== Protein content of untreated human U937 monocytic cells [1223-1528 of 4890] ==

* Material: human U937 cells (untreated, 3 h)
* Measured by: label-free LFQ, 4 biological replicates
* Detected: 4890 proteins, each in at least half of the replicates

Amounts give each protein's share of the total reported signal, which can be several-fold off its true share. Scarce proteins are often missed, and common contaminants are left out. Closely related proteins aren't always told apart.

SNRPB2: 0.013%; DDX19A/DDX19B: 0.013%; MIA3: 0.013%; SRP54: 0.013%; TFG: 0.013%; TIMM13: 0.012%; M6PR: 0.012%; SNRPC: 0.012%; EEA1: 0.012%; EMC1: 0.012%; FDFT1: 0.012%; OAT: 0.012%; P4HA1: 0.012%; CSNK2B: 0.012%; TECR: 0.012%; LRRC40: 0.012%; SUPT5H: 0.012%; ALDH4A1: 0.012%; PPIL1: 0.012%.
PYGB: 0.012%; CYFIP1: 0.012%; GNB2: 0.012%; STK10: 0.012%; ACADVL: 0.012%; RTF1: 0.012%; ITGA4: 0.012%; LGALS3: 0.012%; EIF1: 0.012%; OSBP: 0.012%; PRPF4: 0.012%; DNAJB11: 0.012%; SH3GL1: 0.012%; RNASET2: 0.012%; NUCB1: 0.012%; SQSTM1: 0.012%; SEPTIN2: 0.012%; CUL3: 0.012%; GNG5: 0.012%.
SSBP1: 0.012%; AKAP8: 0.012%; PLOD1: 0.012%; NCAPG: 0.012%; UTP14A: 0.012%; POLDIP3: 0.012%; DDX24: 0.012%; HMGB3: 0.012%; MAT2B: 0.012%; TMED2: 0.012%; TXNDC17: 0.012%; DIAPH2: 0.012%; MAGED2: 0.012%; OGFR: 0.012%; PECAM1: 0.012%; AP2B1: 0.012%; LYPLA1: 0.012%; GATAD2A: 0.012%; PDS5B: 0.012%.
SEC24D: 0.012%; PRPF3: 0.012%; GFM1: 0.012%; STT3A: 0.012%; WDR75: 0.012%; STOM: 0.012%; UAP1L1: 0.012%; FXR1: 0.012%; ILK: 0.012%; SLC25A24: 0.012%; NUDT5: 0.012%; LIMA1: 0.012%; PFDN1: 0.012%; RAB3GAP1: 0.012%; ACSL4: 0.012%; PBDC1: 0.012%; JPT1: 0.012%; ACO1: 0.012%; SERPINB6: 0.012%.
NAE1: 0.012%; SNAP23: 0.012%; MDC1: 0.012%; AP3D1: 0.012%; PAFAH1B1: 0.012%; UROD: 0.012%; PML: 0.012%; RRM2: 0.012%; CD93: 0.012%; SRPRB: 0.012%; PDCD4: 0.011%; ARGLU1: 0.011%; ADNP: 0.011%; CLEC2B: 0.011%; UBQLN1: 0.011%; GOLGB1: 0.011%; SNRPD3: 0.011%; TBL3: 0.011%; MAD1L1: 0.011%.
PLRG1: 0.011%; RRP1: 0.011%; AKR7A2: 0.011%; MAPK14: 0.011%; CYB5R3: 0.011%; CHAMP1: 0.011%; SSR1: 0.011%; CWC27: 0.011%; LGALS9: 0.011%; ARHGEF6: 0.011%; RAE1: 0.011%; POLR2A: 0.011%; TACC3: 0.011%; HMOX2: 0.011%; SDF4: 0.011%; EIF4A2: 0.011%; RSU1: 0.011%; PPP5C: 0.011%; XPNPEP1: 0.011%.
TMED9: 0.011%; FAM120A: 0.011%; LACTB2: 0.011%; SMARCD2: 0.011%; KIFC1: 0.011%; ALDH1B1: 0.011%; SYMPK: 0.011%; EHD1: 0.011%; EBNA1BP2: 0.011%; MOGS: 0.011%; PDHB: 0.011%; RAB8A: 0.011%; CPOX: 0.011%; SARS1: 0.011%; CUL1: 0.011%; PLAA: 0.011%; HS1BP3: 0.011%; CYB5B: 0.011%; MCMBP: 0.011%.
CDK6: 0.011%; WBP11: 0.011%; NOC2L: 0.011%; SRPRA: 0.011%; GALK1: 0.011%; ADAM10: 0.011%; ATP6V1G1: 0.011%; PPID: 0.011%; NIFK: 0.011%; ARFGAP2: 0.011%; DDX42: 0.011%; DPP7: 0.011%; LTV1: 0.011%; RNF114: 0.011%; FLII: 0.011%; RFC4: 0.011%; USP39: 0.011%; TMCO1: 0.011%; ARPP19: 0.011%.
CDV3: 0.011%; GMFG: 0.011%; DECR1: 0.011%; PSMD5: 0.011%; RBM17: 0.011%; EPHX1: 0.011%; ARHGAP15: 0.011%; SART3: 0.011%; STK4: 0.011%; JPT2: 0.011%; HLA-H: 0.011%; GBF1: 0.011%; UBA6: 0.011%; LIMS1: 0.011%; EPB41: 0.011%; RRS1: 0.011%; ZRANB2: 0.01%; SEC22B: 0.01%; FAM162A: 0.01%.
NT5C2: 0.01%; GGCT: 0.01%; TMX1: 0.01%; SUCLA2: 0.01%; ACAD9: 0.01%; TXNRD1: 0.01%; RANBP3: 0.01%; ARMC6: 0.01%; CLPB: 0.01%; ARID1A: 0.01%; MYO5A: 0.01%; DNAJC2: 0.01%; GNS: 0.01%; CCDC6: 0.01%; PSAP: 0.01%; ADA: 0.01%; EBP: 0.01%; ROCK1: 0.01%; KBTBD11: 0.01%.
RPA3: 0.01%; SCAF8: 0.01%; RAB11FIP1: 0.01%; ERCC6L: 0.01%; PEX19: 0.01%; DDX10: 0.01%; GLA: 0.01%; DFFA: 0.01%; PUS1: 0.01%; AP3B1: 0.01%; ATP5PF: 0.01%; NDUFA8: 0.01%; GSS: 0.01%; PDXK: 0.01%; METAP1: 0.01%; GET3: 0.01%; SLC16A1: 0.01%; PRRC2A: 0.01%; DOCK11: 0.01%.
DPY30: 0.01%; PCK2: 0.01%; COPS4: 0.01%; ZC3H11A: 0.01%; EPS15L1: 0.01%; SNRPB/SNRPN: 0.01%; SH3GLB1: 0.01%; UCK2: 0.01%; GLB1: 0.01%; TOMM20: 0.01%, detected in 3 of 4; PSPC1: 0.0099%; COPS3: 0.0099%; RFC1: 0.0099%; TTN: 0.0098%; USP9X: 0.0098%; BRD4: 0.0098%; SLC25A12: 0.0098%; USP10: 0.0098%; PCYT2: 0.0098%.
TACC1: 0.0098%; NSDHL: 0.0098%; MLEC: 0.0097%; LSM14A: 0.0097%; NAT1: 0.0097%, detected in 3 of 4; SNRPF: 0.0097%; CLASP1: 0.0097%; GYS1: 0.0097%; PAPSS1: 0.0097%; TIMM50: 0.0097%; CD2AP: 0.0097%; CRTAP: 0.0096%; SLC1A4: 0.0096%; VAV1: 0.0096%; RNASEH2B: 0.0096%; FANCI: 0.0096%; ACTL6A: 0.0096%; TM9SF2: 0.0096%; YY1: 0.0095%.
DSTN: 0.0095%; DCXR: 0.0095%; DCPS: 0.0095%; RNF20: 0.0095%; SIN3A: 0.0095%; FMNL1: 0.0095%; YLPM1: 0.0095%; CPNE3: 0.0094%; SPATS2L: 0.0094%, detected in 3 of 4; PCLAF: 0.0094%; CCDC88A: 0.0094%; RPF2: 0.0094%; XPOT: 0.0094%; ADPGK: 0.0094%; LSM8: 0.0093%; MCFD2: 0.0093%; SMARCC2: 0.0093%; PSMB3: 0.0093%; PRPS2: 0.0093%.
ATG3: 0.0093%; CPSF7: 0.0093%; SBDS: 0.0092%; SRSF5: 0.0092%; FAM50A: 0.0092%; ELAC2: 0.0092%; ZEB2: 0.0092%; CNOT1: 0.0092%; VPS26A: 0.0092%; PFDN5: 0.0092%; PUM3: 0.0092%; TXLNG: 0.0091%; COX6C: 0.0091%; KPNA1: 0.0091%; AP1M1: 0.0091%; HNRNPH2: 0.0091%; ABHD14B: 0.0091%; RAB32: 0.0091%; TMEM214: 0.009%.
LYPLA2: 0.009%; CWC22: 0.009%; H1-3: 0.009%; CSNK2A2: 0.009%; SLC25A10: 0.009%; SMNDC1: 0.009%; PPP1R8: 0.0089%; NUP153: 0.0089%; NOB1: 0.0089%; HACD3: 0.0089%; SLC25A13: 0.0089%; ATP2B4: 0.0089%; BROX: 0.0089%; POP1: 0.0088%; DNAJC3: 0.0088%; MAVS: 0.0088%; FAM98B: 0.0088%; RNASE3: 0.0088%; ACAA1: 0.0088%.
TP53BP1: 0.0088%; OGDH: 0.0088%.